== CXCL10 – C-X-C motif chemokine 10, Homo sapiens ==

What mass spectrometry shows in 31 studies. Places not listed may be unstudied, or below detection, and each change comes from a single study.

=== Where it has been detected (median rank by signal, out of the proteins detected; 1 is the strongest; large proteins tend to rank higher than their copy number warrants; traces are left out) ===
monocyte-derived macrophages: #990 of 4300 (3 studies, 590 to 2000)
tear fluid: #730 of 2100 (4 studies, 360 to 1600)
microglia: #1700 of 7200 (1 study)
iPSC-derived macrophages: #1900 of 7200 (2 studies, 270 to 3600)
THP-1 macrophages: #1900 of 5100 (2 studies, 760 to 3000)
THP-1 cells (Homo sapiens with Mycobacterium marinum): #1500 of 3100 (1 study)
carotid atherosclerotic plaque: #2700 of 4400 (1 study)
pleura: #3700 of 5500 (1 study)
head and neck squamous cell carcinoma tumor: #5100 of 9200 (1 study)

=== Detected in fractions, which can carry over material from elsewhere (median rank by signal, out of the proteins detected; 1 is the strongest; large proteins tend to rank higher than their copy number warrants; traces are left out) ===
colorectal cancer organoids, culture medium: #490 of 3700 (1 study)

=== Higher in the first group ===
interferon gamma vs untreated — human blood outgrowth endothelial cells grown in culture — quantified only in BOEC IFNγ (n=3)
CHIR99021 plus IFN-gamma vs IFN-gamma alone — concentrated conditioned medium of human bone marrow-derived multipotent stromal cells cultured in serum-free medium — 5.8x (n=4)
interferon gamma vs untreated — cultured human brain endothelial cells — quantified only in Brain IFNγ (n=3)
interferon gamma vs untreated — cultured human cardiac endothelial cells — quantified only in Cardiac IFNγ (n=3)
wild-type anastellin (30 µM, 24 h) vs untreated — conditioned basal media from primary human coronary artery smooth muscle cells — quantified only in wild-type anastellin (n=3)
L37AY40A mutant anastellin (30 µM, 24 h) vs untreated — conditioned basal media from primary human coronary artery smooth muscle cells — quantified only in mutant anastellin (n=3)
toxic epidermal necrolysis vs healthy skin — pan-cytokeratin-positive keratinocytes laser-microdissected from FFPE skin biopsies of people — quantified only in TEN (n=5)
HSV-1 infection 36 h vs 0 h — human gingival fibroblasts cultured in vitro — quantified only in 36 h (n=3)
HSV-1 infection 48 h vs 0 h — human gingival fibroblasts cultured in vitro — quantified only in 48 h (n=3)
HSV-1 infection 72 h vs 0 h — human gingival fibroblasts cultured in vitro — quantified only in 72 h (n=3)
USP18 knockout vs wild type, both treated with IFN — human HAP1 cells — quantified only in KO + IFN (n=3)
IFNα2a vs untreated, in USP18 knockout — human HAP1 cells — quantified only in KO + IFN (n=3)
LYN knockout vs wild type — secreted proteins in serum-free conditioned medium of human HS-5 bone marrow stromal cells — quantified only in LYN KO (n=3)
interferon gamma vs untreated — cultured human umbilical vein endothelial cells — 150x (n=3)
IFNγ plus LPS (48 h) vs untreated — macrophages differentiated from human induced pluripotent stem cells — quantified only in M1 IFNγ+LPS (n=3)
IFNγ plus LPS vs IL-4 (48 h) — macrophages differentiated from human induced pluripotent stem cells — quantified only in M1 IFNγ+LPS (n=3)
LPS (6 h) vs unstimulated — human iPSC-derived macrophages (KOLF2 line) differentiated in culture — 3.7x (n=3)
IFN-γ (24 h) vs no IFN-γ, both with negative control siRNA — human NCI-H1944 lung adenocarcinoma cells — 4.1x (n=3)
IFN-γ (48 h) vs no IFN-γ, both with negative control siRNA — human NCI-H1944 lung adenocarcinoma cells — 2x (n=3)
IFN-γ (24 h) vs no IFN-γ, both with PTP4A1 siRNA — human NCI-H1944 lung adenocarcinoma cells — 4.4x (n=3)
IFN-γ (48 h) vs no IFN-γ, both with PTP4A1 siRNA — human NCI-H1944 lung adenocarcinoma cells — 2x (n=3)
IL-1β priming vs unprimed — conditioned medium of placenta-derived mesenchymal stromal cells from human donors — 53x (n=3)
heat-inactivated MVA (12 h) vs mock-infected (12 h) — PMA-differentiated human THP-1 macrophages — 260x (n=2)
M1 polarisation (IFN-γ and LPS) vs unpolarised M0 — serum-free conditioned medium from PMA-differentiated human THP-1 macrophages — quantified only in M1 (n=3)
LPS + IFNγ (48 h) vs PBS control — PMA-differentiated human THP-1 macrophages — 20x (n=4)
M1 polarization (LPS + IFN-γ, 24 h) vs resting M0, wild-type cells — secretome (serum-free conditioned medium) of PMA-differentiated human THP-1 macrophages — quantified only in WT M1 (n=3)
M1 polarization (LPS + IFN-γ, 24 h) vs resting M0, serglycin knockout cells — secretome (serum-free conditioned medium) of PMA-differentiated human THP-1 macrophages — quantified only in KO M1 (n=3)

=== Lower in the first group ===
M2a (M-CSF, then IL-4 and IL-13) vs M1 (GM-CSF, then LPS and IFN-γ) — primary human monocyte-derived macrophages differentiated in vitro from blood CD14+ monocytes — quantified only in M1 (n=4)

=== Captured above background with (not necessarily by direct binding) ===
nanoparticle set A enrichment vs no nanoparticles — human cerebrospinal fluid peptides in the flow-through of mixed-mode anion exchange glycopeptide enrichment — 14x (n=2)